# FMC1 Protein FMC1 homolog in Gallus gallus

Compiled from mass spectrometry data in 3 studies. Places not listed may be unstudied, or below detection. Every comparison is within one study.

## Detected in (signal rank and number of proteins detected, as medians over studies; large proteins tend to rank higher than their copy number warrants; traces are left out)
- DT40 cells; #2800 of 4100 (1 study)
- brain; #4200 of 6300 (1 study)

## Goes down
- day 6 vs day 1 of chondrogenic culture, in chondrogenic micromass cultures from chicken embryonic limb bud chondroprogenitor cells: quantified only in Day 1 (n=3)